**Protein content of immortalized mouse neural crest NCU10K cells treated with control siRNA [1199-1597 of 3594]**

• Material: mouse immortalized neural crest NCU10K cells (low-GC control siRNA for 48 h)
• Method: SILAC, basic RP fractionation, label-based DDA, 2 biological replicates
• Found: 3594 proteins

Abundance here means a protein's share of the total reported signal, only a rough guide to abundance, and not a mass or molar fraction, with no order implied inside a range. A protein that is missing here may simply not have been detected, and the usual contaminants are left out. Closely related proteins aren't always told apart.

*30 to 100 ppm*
AP2-associated protein kinase 1 (Aak1) [Q3UHJ0]; Alanyl-tRNA editing protein Aarsd1 (Aarsd1) [Q3THG9]; ATP-binding cassette sub-family F member 1 (Abcf1) [Q6P542]; Lysophosphatidylserine lipase ABHD12 (Abhd12) [Q99LR1]; Putative protein-lysine deacylase ABHD14B (Abhd14b) [Q8VCR7]; Complex I assembly factor ACAD9, mitochondrial (Acad9) [Q8JZN5]; Medium-chain specific acyl-CoA dehydrogenase, mitochondrial (Acadm) [P45952]; Apoptotic chromatin condensation inducer in the nucleus (Acin1) [Q9JIX8]; Acyl-coenzyme A thioesterase 2, mitochondrial (Acot2) [Q9QYR9].
Peroxisomal acyl-coenzyme A oxidase 1 (Acox1) [Q9R0H0]; Acireductone dioxygenase (Adi1) [Q99JT9]; GTP:AMP phosphotransferase AK3, mitochondrial (Ak3) [Q9WTP7]; Aldo-keto reductase family 1 member C13 (Akr1c13) [Q8VC28]; Methylmalonate-semialdehyde/malonate-semialdehyde dehydrogenase [acylating], mitochondrial (Aldh6a1) [Q9EQ20]; Alpha-1,3/1,6-mannosyltransferase ALG2 (Alg2) [Q9DBE8]; AMP deaminase 2 (Ampd2) [Q9DBT5]; Ankyrin-3 (Ank3) [G5E8K5]; Ankyrin repeat domain-containing protein 17 (Ankrd17) [Q99NH0].
AP-1 complex subunit gamma-1 (Ap1g1) [P22892]; AP-1 complex subunit mu-1 (Ap1m1) [P35585]; AP-3 complex subunit delta-1 (Ap3d1) [O54774]; Adipocyte plasma membrane-associated protein (Apmap) [Q9D7N9]; ADP-ribosylation factor 4 (Arf4) [P61750]; ADP-ribosylation factor 5 (Arf5) [P84084]; ADP-ribosylation factor 6 (Arf6) [P62331]; Rho GTPase-activating protein 1 (Arhgap1) [Q5FWK3]; ADP-ribosylation factor-like protein 1 (Arl1) [P61211].
PRA1 family protein 3 (Arl6ip5) [Q8R5J9]; ADP-ribosylation factor-like protein 8B (Arl8b) [Q9CQW2]; cAMP-regulated phosphoprotein 19 (Arpp19) [P56212]; Arylsulfatase B (Arsb) [P50429]; ATP synthase F(0) complex subunit e, mitochondrial (Atp5me) [Q06185]; ATP synthase F(0) complex subunit k, mitochondrial (Atp5mk) [Q78IK2]; V-type proton ATPase 116 kDa subunit a 1 (Atp6v0a1) [Q9Z1G4]; V-type proton ATPase subunit C 1 (Atp6v1c1) [Q9Z1G3]; Tyrosine-protein kinase receptor UFO (Axl) [Q00993].
Beta-1,3-glucosyltransferase (B3glct) [Q8BHT6]; BAR/IMD domain-containing adapter protein 2 (Baiap2) [Q8BKX1]; Breast cancer anti-estrogen resistance protein 1 (Bcar1) [Q61140]; Pre-mRNA-splicing factor SPF27 (Bcas2) [Q9D287]; Bcl-2-associated transcription factor 1 (Bclaf1) [Q8K019]; Myc box-dependent-interacting protein 1 (Bin1) [O08539]; Dual E2 ubiquitin-conjugating enzyme/E3 ubiquitin-protein ligase BIRC6 (Birc6) [O88738]; Flavin reductase (NADPH) (Blvrb) [Q923D2]; Basigin (Bsg) [P18572].
Transcription factor BTF3 homolog 4 (Btf3l4) [Q9CQH7]; Core-binding factor subunit beta (Cbfb) [Q08024]; Carbonyl reductase [NADPH] 1 (Cbr1) [P48758]; Chromobox protein homolog 5 (Cbx5) [Q61686]; Coiled-coil domain-containing protein 22 (Ccdc22) [Q9JIG7]; CCN family member 1 (Ccn1) [P18406]; Cdc42 effector protein 1 (Cdc42ep1) [Q91W92]; Cadherin-2 (Cdh2) [P15116]; Cyclin-dependent kinase 4 (Cdk4) [P30285].
Cilia- and flagella-associated protein 36 (Cfap36) [Q8C6E0]; Craniofacial development protein 1 (Cfdp1) [O88271]; Coiled-coil-helix-coiled-coil-helix domain-containing protein 2 (Chchd2) [Q9D1L0]; MICOS complex subunit Mic19 (Chchd3) [Q9CRB9]; Calcium homeostasis endoplasmic reticulum protein (Cherp) [Q8CGZ0]; Clathrin interactor 1 (Clint1) [Q99KN9]; Methylosome subunit pICln (Clns1a) [Q61189]; ATP-dependent Clp protease proteolytic subunit, mitochondrial (Clpp) [O88696]; Ciliary neurotrophic factor (Cntf) [P51642].
Cordon-bleu protein-like 1 (Cobll1) [Q3UMF0]; Catechol O-methyltransferase (Comt) [O88587]; Coatomer subunit gamma-2 (Copg2) [Q9QXK3]; COP9 signalosome complex subunit 8 (Cops8) [Q8VBV7]; Coronin-1B (Coro1b) [Q9WUM3]; Cytochrome c oxidase subunit 5B, mitochondrial (Cox5b) [P19536]; Carnitine O-palmitoyltransferase 2, mitochondrial (Cpt2) [P52825]; Casein kinase II subunit alpha' (Csnk2a2) [O54833]; Casein kinase II subunit beta (Csnk2b) [P67871].
Cystatin-C (Cst3) [P21460]; Cleavage stimulation factor subunit 2 (Cstf2) [Q8BIQ5]; C-terminal-binding protein 1 (Ctbp1) [O88712]; Lysosomal protective protein (Ctsa) [P16675]; Procathepsin L (Ctsl) [P06797]; Cathepsin Z (Ctsz) [Q9WUU7]; Cullin-3 (Cul3) [Q9JLV5]; NADH-cytochrome b5 reductase 1 (Cyb5r1) [Q9DB73]; Cytoplasmic FMR1-interacting protein 1 (Cyfip1/Cyfip2) [Q7TMB8].
Cytochrome P450 20A1 (Cyp20a1) [Q8BKE6]; CYFIP-related Rac1 interactor B (Cyrib) [Q921M7]; Aspartate--tRNA ligase, mitochondrial (Dars2) [Q8BIP0]; Dephospho-CoA kinase domain-containing protein (Dcakd) [Q8BHC4]; Deoxycytidine kinase (Dck) [P43346]; Dynactin subunit 5 (Dctn5) [Q9QZB9]; Probable ATP-dependent RNA helicase DDX27 (Ddx27) [Q921N6]; ATP-dependent RNA helicase DDX42 (Ddx42) [Q810A7]; 2,4-dienoyl-CoA reductase [(3E)-enoyl-CoA-producing], mitochondrial (Decr1) [Q9CQ62].
Sphingolipid delta(4)-desaturase DES1 (Degs1) [O09005]; DEP domain-containing mTOR-interacting protein (Deptor) [Q570Y9]; Dihydrofolate reductase (Dhfr) [P00375]; DnaJ homolog subfamily C member 10 (Dnajc10) [Q9DC23]; DnaJ homolog subfamily C member 7 (Dnajc7) [Q9QYI3]; 5-hydroxymethyl-dUMP N-hydrolase (Dnph1) [Q80VJ3]; Deoxyhypusine hydroxylase (Dohh) [Q99LN9]; Thymidylate kinase (Dtymk) [P97930]; Dual specificity protein phosphatase 3 (Dusp3) [Q9D7X3].
Cytoplasmic dynein 1 light intermediate chain 2 (Dync1li2) [Q6PDL0]; Dynein light chain Tctex-type 1 (Dynlt1) [P51807]; Delta(3,5)-Delta(2,4)-dienoyl-CoA isomerase, mitochondrial (Ech1) [O35459]; Enoyl-CoA delta isomerase 1, mitochondrial (Eci1) [P42125]; Enoyl-CoA delta isomerase 2 (Eci2) [Q9WUR2]; Eukaryotic translation elongation factor 1 epsilon-1 (Eef1e1) [Q9D1M4]; EH domain-containing protein 3 (Ehd3) [Q9QXY6]; Translation initiation factor eIF2B subunit beta (Eif2b2) [Q99LD9]; Translation initiation factor eIF2B subunit epsilon (Eif2b5) [Q8CHW4].
ER membrane protein complex subunit 8 (Emc8) [O70378]; Emerin (Emd) [O08579]; Band 4.1-like protein 3 (Epb41l3) [Q9WV92]; Mammalian ependymin-related protein 1 (Epdr1) [Q99M71]; Endoplasmic reticulum aminopeptidase 1 (Erap1) [Q9EQH2]; Erlin-2 (Erlin2) [Q8BFZ9]; Extended synaptotagmin-1 (Esyt1) [Q3U7R1]; Acyl-CoA 6-desaturase (Fads2) [Q9Z0R9]; Protein Noxp20 (Fam114a1) [Q9D281].
Protein FAM136A (Fam136a) [Q9CR98]; Fatty acyl-CoA reductase 1 (Far1) [Q922J9]; Ferrochelatase, mitochondrial (Fech) [P22315]; Mitochondrial fission 1 protein (Fis1) [Q9CQ92]; Peptidyl-prolyl cis-trans isomerase FKBP2 (Fkbp2) [P45878]; Protein farnesyltransferase/geranylgeranyltransferase type-1 subunit alpha (Fnta) [Q61239]; FERM domain-containing protein 8 (Frmd8) [Q3UFK8]; Far upstream element (FUSE) binding protein 3 (Fubp3) [A2AJ72]; Ras GTPase-activating protein-binding protein 2 (G3bp2) [P97379].
GTPase-activating protein and VPS9 domain-containing protein 1 (Gapvd1) [Q6PAR5]; H/ACA ribonucleoprotein complex subunit 1 (Gar1) [Q9CY66]; Transcriptional repressor p66-beta (Gatad2b) [Q8VHR5]; Glutamine amidotransferase-like class 1 domain-containing protein 3, mitochondrial (Gatd3) [Q9D172]; GRB10-interacting GYF protein 2 (Gigyf2) [Q6Y7W8]; Guanine nucleotide-binding protein subunit alpha-11 (Gna11) [P21278]; Glucosamine-6-phosphate deaminase 1 (Gnpda1) [O88958]; Golgin subfamily A member 3 (Golga3) [P55937]; Golgin B1 (Golgb1) [E9PVZ8].
Golgi integral membrane protein 4 (Golim4) [Q8BXA1]; Glycerol-3-phosphate dehydrogenase, mitochondrial (Gpd2) [Q64521]; Glutathione peroxidase 1 (Gpx1) [P11352]; Probable glutathione peroxidase 8 (Gpx8) [Q9D7B7]; Protein C10 (Grcc10) [O35127]; Glutathione synthetase (Gss) [P51855]; GTP-binding protein 1 (Gtpbp1) [O08582]; Histone H1.2 (H1-2) [P15864]; Histone H1.5 (H1-5) [P43276].
Histone H3.3C (H3-5/H3c1/H3c2/…) [P02301]; HEAT repeat-containing protein 3 (Heatr3) [Q8BQM4]; Protein HEXIM1 (Hexim1) [Q8R409]; Hepatocyte growth factor-regulated tyrosine kinase substrate (Hgs) [Q99LI8]; 3-hydroxyisobutyrate dehydrogenase, mitochondrial (Hibadh) [Q99L13]; 3-hydroxyisobutyryl-CoA hydrolase, mitochondrial (Hibch) [Q8QZS1]; Non-histone chromosomal protein HMG-14 (Hmgn1) [P18608]; Heme oxygenase 2 (Hmox2) [O70252]; Heterogeneous nuclear ribonucleoprotein U-like protein 1 (Hnrnpul1) [Q8VDM6].
Heat shock 70 kDa protein 14 (Hspa14) [Q99M31]; Heat shock-related 70 kDa protein 2 (Hspa2) [P17156]; Hsp70-binding protein 1 (Hspbp1) [Q99P31]; 17S U2 SnRNP complex component HTATSF1 (Htatsf1) [Q8BGC0]; Isocitrate dehydrogenase [NADP] cytoplasmic (Idh1) [O88844]; Immunoglobulin-binding protein 1 (Igbp1) [Q61249]; Insulin-like growth factor-binding protein 2 (Igfbp2) [P47877]; Integrin alpha-V (Itgav) [P43406]; Inosine triphosphate pyrophosphatase (Itpa) [Q9D892].
Inositol 1,4,5-trisphosphate-gated calcium channel ITPR3 (Itpr3) [P70227]; Isovaleryl-CoA dehydrogenase, mitochondrial (Ivd) [Q9JHI5]; Jupiter microtubule associated homolog 2 (Jpt2) [Q6PGH2]; Kinesin-like protein KIF16B (Kif16b) [B1AVY7]; Kinesin light chain 1 (Klc1) [O88447]; Importin subunit alpha-7 (Kpna6) [O35345]; Kinectin (Ktn1) [Q61595]; Laminin subunit gamma-1 (Lamc1) [P02468]; Glutathione S-transferase LANCL1 (Lancl1) [O89112].
La-related protein 4B (Larp4b) [Q6A0A2]; Delta(14)-sterol reductase LBR (Lbr) [Q3U9G9]; LIM and senescent cell antigen-like-containing domain protein 1 (Lims1) [Q99JW4]; Lipoma-preferred partner homolog (Lpp) [Q8BFW7]; Prolow-density lipoprotein receptor-related protein 1 (Lrp1) [Q91ZX7]; Alpha-2-macroglobulin receptor-associated protein (Lrpap1) [P55302]; Leucine-rich repeat-containing protein 47 (Lrrc47) [Q505F5]; Volume-regulated anion channel subunit LRRC8C (Lrrc8c) [Q8R502]; U6 snRNA-associated Sm-like protein LSm3 (Lsm3) [P62311].
U6 snRNA-associated Sm-like protein LSm4 (Lsm4) [Q9QXA5]; Luc7-like protein 3 (Luc7l3) [Q5SUF2]; Cell growth-regulating nucleolar protein (Lyar) [Q08288]; Cation-dependent mannose-6-phosphate receptor (M6pr) [P24668]; Microtubule-actin cross-linking factor 1, isoforms 1/2/3/4 (Macf1) [Q9QXZ0]; Microtubule-associated protein 6 (Map6) [Q7TSJ2]; Microtubule-associated protein RP/EB family member 3 (Mapre3) [Q6PER3]; Methylcrotonoyl-CoA carboxylase beta chain, mitochondrial (Mccc2) [Q3ULD5]; Guanine nucleotide exchange factor DBS (Mcf2l) [Q64096].
Methionine aminopeptidase 1 (Metap1) [Q8BP48]; Methylmalonyl-CoA mutase, mitochondrial (Mmut) [P16332]; Mannosyl-oligosaccharide glucosidase (Mogs) [Q80UM7]; Small ribosomal subunit protein mS27 (Mrps27) [Q8BK72]; Bifunctional methylenetetrahydrofolate dehydrogenase/cyclohydrolase, mitochondrial (Mthfd2) [P18155]; Unconventional myosin-X (Myo10) [F8VQB6]; N-alpha-acetyltransferase 10 (Naa10) [Q9QY36]; N-alpha-acetyltransferase 25, NatB auxiliary subunit (Naa25) [Q8BWZ3]; NAD(P)H-hydrate epimerase (Naxe) [Q8K4Z3].
Neural cell adhesion molecule 1 (Ncam1) [P13595]; Nuclear cap-binding protein subunit 1 (Ncbp1) [Q3UYV9]; BOS complex subunit NCLN (Ncln) [Q8VCM8]; NADH dehydrogenase [ubiquinone] 1 alpha subcomplex subunit 13 (Ndufa13) [Q9ERS2]; NADH dehydrogenase [ubiquinone] 1 alpha subcomplex subunit 5 (Ndufa5) [Q9CPP6]; NADH dehydrogenase [ubiquinone] 1 alpha subcomplex subunit 8 (Ndufa8) [Q9DCJ5]; NADH dehydrogenase [ubiquinone] 1 beta subcomplex subunit 4 (Ndufb4) [Q9CQC7]; NADH dehydrogenase [ubiquinone] 1 beta subcomplex subunit 8, mitochondrial (Ndufb8) [Q9D6J5]; NADH dehydrogenase [ubiquinone] 1 beta subcomplex subunit 9 (Ndufb9) [Q9CQJ8].
NADH dehydrogenase [ubiquinone] iron-sulfur protein 5 (Ndufs5) [Q99LY9]; NADH dehydrogenase [ubiquinone] iron-sulfur protein 8, mitochondrial (Ndufs8) [Q8K3J1]; H/ACA ribonucleoprotein complex subunit 2 (Nhp2) [Q9CRB2]; NIF3-like protein 1 (Nif3l1) [Q9EQ80]; NmrA-like family domain-containing protein 1 (Nmral1) [Q8K2T1]; Nucleolar and coiled-body phosphoprotein 1 (Nolc1) [E9Q5C9]; Sterol-4-alpha-carboxylate 3-dehydrogenase, decarboxylating (Nsdhl) [Q9R1J0]; Vesicle-fusing ATPase (Nsf) [P46460]; NudC domain-containing protein 1 (Nudcd1) [Q6PIP5].
NudC domain-containing protein 2 (Nudcd2) [Q9CQ48]; Cleavage and polyadenylation specificity factor subunit 5 (Nudt21) [Q9CQF3]; ADP-ribose pyrophosphatase, mitochondrial (Nudt9) [Q8BVU5]; FMR1-interacting protein NUFIP2 (Nufip2) [Q5F2E7]; Nuclear pore complex protein Nup133 (Nup133) [Q8R0G9]; Nuclear pore complex protein Nup153 (Nup153) [E9Q3G8]; Nucleoporin 205 (Nup205) [B9EJ54]; Nuclear pore complex protein Nup214 (Nup214) [Q80U93]; Nuclear pore complex protein Nup50 (Nup50) [Q9JIH2].
Nuclear pore glycoprotein p62 (Nup62) [Q63850]; Nuclear pore complex protein Nup98-Nup96 (Nup98) [Q6PFD9]; Nuclear RNA export factor 1 (Nxf1) [Q99JX7]; OCIA domain-containing protein 1 (Ociad1) [Q9CRD0]; Opioid growth factor receptor (Ogfr) [Q99PG2]; UDP-N-acetylglucosamine--peptide N-acetylglucosaminyltransferase 110 kDa subunit (Ogt) [Q8CGY8]; Dynamin-like GTPase OPA1, mitochondrial (Opa1) [P58281]; Osteoclast-stimulating factor 1 (Ostf1) [Q62422]; Oxidation resistance protein 1 (Oxr1) [E9Q0A7].
Polyadenylate-binding protein 2 (Pabpn1) [Q8CCS6]; Platelet-activating factor acetylhydrolase IB subunit alpha2 (Pafah1b2) [Q61206]; Protein mono-ADP-ribosyltransferase PARP3 (Parp3) [Q3ULW8]; Alpha-parvin (Parva) [Q9EPC1]; Protein PBDC1 (Pbdc1) [Q9D0B6]; Programmed cell death protein 6 (Pdcd6) [P12815]; Phosducin-like protein 3 (Pdcl3) [Q8BVF2]; Pyridoxal kinase (Pdxk) [Q8K183]; Astrocytic phosphoprotein PEA-15 (Pea15) [Q62048].
Prefoldin subunit 1 (Pfdn1) [Q9CWM4]; Prefoldin subunit 2 (Pfdn2) [O70591]; Prefoldin subunit 4 (Pfdn4) [Q3UWL8]; Prefoldin subunit 5 (Pfdn5) [Q9WU28]; Prefoldin subunit 6 (Pfdn6) [Q03958]; Phosphopentomutase (Pgm2) [Q7TSV4]; Glycerol-3-phosphate phosphatase (Pgp) [Q8CHP8]; PHD finger-like domain-containing protein 5A (Phf5a) [P83870]; Phosphatidylinositol-binding clathrin assembly protein (Picalm) [Q7M6Y3].
Cytosolic phospholipase A2 (Pla2g4a) [P47713]; 5'-3' exonuclease PLD3 (Pld3) [O35405]; Perilipin-3 (Plin3) [Q9DBG5]; Pyridoxal phosphate homeostasis protein (Plpbp) [Q9Z2Y8]; Mitochondrial-processing peptidase subunit alpha (Pmpca) [Q9DC61]; Mitochondrial-processing peptidase subunit beta (Pmpcb) [Q9CXT8]; Polyribonucleotide nucleotidyltransferase 1, mitochondrial (Pnpt1) [Q8K1R3]; DNA-directed RNA polymerase II subunit RPB1 (Polr2a) [P08775]; DNA-directed RNA polymerase II subunit RPB2 (Polr2b) [Q8CFI7].
Inorganic pyrophosphatase 2, mitochondrial (Ppa2) [Q91VM9]; Liprin-beta-1 (Ppfibp1) [Q8C8U0]; Serine/threonine-protein phosphatase 2A 56 kDa regulatory subunit (Ppp2r5d) [Q91V89]; Protein phosphatase 3 catalytic subunit alpha (Ppp3ca/Ppp3cb) [P63328]; Calcineurin subunit B type 1 (Ppp3r1) [Q63810]; Serine/threonine-protein phosphatase 6 catalytic subunit (Ppp6c) [Q9CQR6]; cAMP-dependent protein kinase catalytic subunit alpha (Prkaca) [P05132]; cAMP-dependent protein kinase type II-alpha regulatory subunit (Prkar2a) [P12367]; Protein kinase C alpha type (Prkca) [P20444].
U4/U6 small nuclear ribonucleoprotein Prp31 (Prpf31) [Q8CCF0]; Pre-mRNA-processing factor 40 homolog A (Prpf40a) [Q9R1C7]; Phosphoribosyl pyrophosphate synthase-associated protein 1 (Prpsap1) [Q9D0M1]; Protein PRRC2C (Prrc2c) [Q3TLH4]; Exopolyphosphatase PRUNE1 (Prune1) [Q8BIW1]; Proteasome subunit beta type-7 (Psmb7) [P70195]; 26S proteasome non-ATPase regulatory subunit 9 (Psmd9) [Q9CR00]; Proteasome assembly chaperone 1 (Psmg1) [Q9JK23]; Serine/threonine-protein phosphatase 2A activator (Ptpa) [P58389].
Tyrosine-protein phosphatase non-receptor type 1 (Ptpn1) [P35821]; Tyrosine-protein phosphatase non-receptor type 23 (Ptpn23) [Q6PB44]; Transcriptional activator protein Pur-alpha (Pura) [P42669]; Transcriptional regulator protein Pur-beta (Purb) [O35295]; Paxillin (Pxn) [Q8VI36]; Uncharacterized protein FLJ45252 homolog (Q6PIU9); Ester hydrolase C11orf54 homolog (Q91V76); KH domain-containing RNA-binding protein QKI (Qki) [Q9QYS9]; Ras-related protein Rab-10 (Rab10) [P61027].
mRNA export factor (Rae1) [Q8C570]; Ran-binding protein 3 (Ranbp3) [Q9CT10]; RNA-binding protein 12 (Rbm12) [Q8R4X3]; RNA-binding protein 8A (Rbm8a) [Q9CWZ3]; E3 ubiquitin-protein ligase RBX1 (Rbx1) [P62878]; Radixin (Rdx) [P26043]; Oligoribonuclease, mitochondrial (Rexo2) [Q9D8S4]; Replication protein A 32 kDa subunit (Rpa2) [Q62193]; Large ribosomal subunit protein eL34 (Rpl34) [Q9D1R9].
Large ribosomal subunit protein uL29 (Rpl35) [Q6ZWV7]; Large ribosomal subunit protein eL43 (Rpl37a) [P61514]; Small ribosomal subunit protein eS26 (Rps26) [P62855]; Ribonucleoside-diphosphate reductase large subunit (Rrm1) [P07742]; Ribonucleoside-diphosphate reductase subunit M2 (Rrm2) [P11157]; Ribosomal L1 domain-containing protein 1 (Rsl1d1) [Q8BVY0]; Ras suppressor protein 1 (Rsu1) [Q01730]; Rhotekin (Rtkn) [Q8C6B2]; U4/U6.U5 tri-snRNP-associated protein 1 (Sart1) [Q9Z315].
Spliceosome associated factor 3, U4/U6 recycling protein (Sart3) [Q9JLI8]; Secretory carrier-associated membrane protein 3 (Scamp3) [O35609]; Sec1 family domain-containing protein 1 (Scfd1) [Q8BRF7]; Secernin-1 (Scrn1) [Q9CZC8]; Signal peptidase complex catalytic subunit SEC11A (Sec11a) [Q9R0P6]; SEC24 homolog B, COPII coat complex component (Sec24b) [Q80ZX0]; SEC24 homolog C, COPII coat complex component (Sec24c) [G3X972]; Translocation protein SEC63 homolog (Sec63) [Q8VHE0]; Selenide, water dikinase 1 (Sephs1) [Q8BH69].
Splicing factor 3B subunit 5 (Sf3b5) [Q923D4]; Endophilin-A2 (Sh3gl1) [Q62419]; SH3 domain-containing kinase-binding protein 1 (Sh3kbp1) [Q8R550]; Superkiller complex protein 8 (Skic8) [Q9ERF3]; Mitochondrial dicarboxylate carrier (Slc25a10) [Q9QZD8]; Electrogenic aspartate/glutamate antiporter SLC25A13, mitochondrial (Slc25a13) [Q9QXX4]; Sodium-coupled neutral amino acid symporter 2 (Slc38a2) [Q8CFE6]; Sodium/myo-inositol cotransporter (Slc5a3) [Q9JKZ2]; Sodium- and chloride-dependent taurine transporter (Slc6a6) [O35316].
Small acidic protein (Smap) [Q9R0P4]; SWI/SNF-related matrix-associated actin-dependent regulator of chromatin subfamily A member 4 (Smarca4) [Q3TKT4]; SWI/SNF complex subunit SMARCC2 (Smarcc2) [Q6PDG5]; Structural maintenance of chromosomes protein 2 (Smc2) [Q8CG48]; Small nuclear ribonucleoprotein Sm D1 (Snrpd1) [P62315]; Small nuclear ribonucleoprotein F (Snrpf) [P62307]; Small nuclear ribonucleoprotein G (Snrpg) [P62309]; Sorting nexin-6 (Snx6) [Q6P8X1]; C-Jun-amino-terminal kinase-interacting protein 4 (Spag9) [Q58A65].
Signal recognition particle subunit SRP54 (Srp54) [P14576]; Signal recognition particle subunit SRP72 (Srp72) [F8VQC1]; Signal recognition particle receptor subunit alpha (Srpra) [Q9DBG7]; Serine and arginine-rich splicing factor 11 (Srsf11) [E9Q6E5]; Serine/arginine-rich splicing factor 9 (Srsf9) [Q9D0B0]; Signal transducing adapter molecule 1 (Stam) [P70297]; StAR-related lipid transfer protein 13 (Stard13) [Q923Q2]; Metalloreductase STEAP3 (Steap3) [Q8CI59]; Stomatin-like protein 2, mitochondrial (Stoml2) [Q99JB2].
Striatin-3 (Strn3) [Q9ERG2]; Dolichyl-diphosphooligosaccharide--protein glycosyltransferase subunit STT3B (Stt3b) [Q3TDQ1]; Syntaxin-binding protein 1 (Stxbp1) [O08599]; Succinate--CoA ligase [ADP-forming] subunit beta, mitochondrial (Sucla2) [Q9Z2I9]; Protein SGT1 homolog (Sugt1) [Q9CX34]; SUN domain-containing protein 2 (Sun2) [Q8BJS4]; FACT complex subunit SPT16 (Supt16h) [Q920B9]; Transcription elongation factor SPT6 (Supt6h) [Q62383]; TBC1 domain family member 15 (Tbc1d15) [Q9CXF4].
Transcription elongation regulator 1 (Tcerg1) [Q8CGF7]; Treacle protein (Tcof1) [O08784]; Thrombospondin-4 (Thbs4) [Q9Z1T2]; Mitochondrial import inner membrane translocase subunit TIM44 (Timm44) [O35857]; Mitochondrial import inner membrane translocase subunit Tim9 (Timm9) [Q9WV98]; Tight junction protein 1 (Tjp1) [P39447]; Transmembrane 9 superfamily member 2 (Tm9sf2) [P58021]; Transmembrane 9 superfamily member 3 (Tm9sf3) [Q9ET30]; Transmembrane emp24 domain-containing protein 2 (Tmed2) [Q9R0Q3].
Transmembrane emp24 domain-containing protein 7 (Tmed7) [D3YZZ5]; Thioredoxin-related transmembrane protein 1 (Tmx1) [Q8VBT0]; Transportin-3 (Tnpo3) [Q6P2B1]; TOM1-like protein 2 (Tom1l2) [Q5SRX1]; DNA topoisomerase 1 (Top1) [Q04750]; Tumor protein D54 (Tpd52l2) [Q9CYZ2]; Tripeptidyl-peptidase 1 (Tpp1) [O89023]; E3 ubiquitin-protein ligase TRIM47 (Trim47) [Q8C0E3]; Tubulin beta-4A chain (Tubb4a) [Q9D6F9].
U2 snRNP-associated SURP motif-containing protein (U2surp) [Q6NV83]; UDP-N-acetylhexosamine pyrophosphorylase-like protein 1 (Uap1l1) [Q3TW96]; NEDD8-activating enzyme E1 catalytic subunit (Uba3) [Q8C878]; Ubiquitin-conjugating enzyme E2 D3 (Ube2d3/Ube2d2) [P61079]; SUMO-conjugating enzyme UBC9 (Ube2i) [P63280]; Ubiquitin-conjugating enzyme E2 variant 1 (Ube2v1/Ube2v2) [Q9CZY3]; Ubiquitin-conjugating enzyme E2 Z (Ube2z) [Q3UE37]; Ubiquitin-protein ligase E3C (Ube3c) [Q80U95]; Ubiquitin carboxyl-terminal hydrolase isozyme L3 (Uchl3/Uchl4) [Q9JKB1].
Ubiquitin recognition factor in ER-associated degradation protein 1 (Ufd1) [P70362]; Cytochrome b-c1 complex subunit 9 (Uqcr10) [Q8R1I1]; Cytochrome b-c1 complex subunit 7 (Uqcrb) [Q9D855]; Ubiquitin carboxyl-terminal hydrolase 47 (Usp47) [Q8BY87]; Vesicle-associated membrane protein 3 (Vamp3) [P63024]; Vesicle-associated membrane protein-associated protein B (Vapb) [Q9QY76]; Vasodilator-stimulated phosphoprotein (Vasp) [P70460]; Prefoldin subunit 3 (Vbp1) [P61759]; Vacuolar protein sorting-associated protein 26A (Vps26a) [P40336].
Vacuolar protein sorting-associated protein 28 homolog (Vps28) [Q9D1C8]; Vacuolar protein sorting-associated protein 29 (Vps29) [Q9QZ88]; Vacuolar protein sorting-associated protein 4B (Vps4b) [P46467]; Vacuolar protein sorting-associated protein VTA1 homolog (Vta1) [Q9CR26]; Ribosome biogenesis protein WDR12 (Wdr12) [Q9JJA4]; WD repeat-containing protein 26 (Wdr26) [Q8C6G8]; Methylosome protein WDR77 (Wdr77) [Q99J09]; X-ray repair cross-complementing protein 6 (Xrcc6) [P23475]; Y-box-binding protein 3 (Ybx3) [Q9JKB3].
ATP-dependent zinc metalloprotease YME1L1 (Yme1l1) [O88967]; YTH domain-containing family protein 2 (Ythdf2) [Q91YT7]; Protein ZNRD2 (Znrd2) [P56873].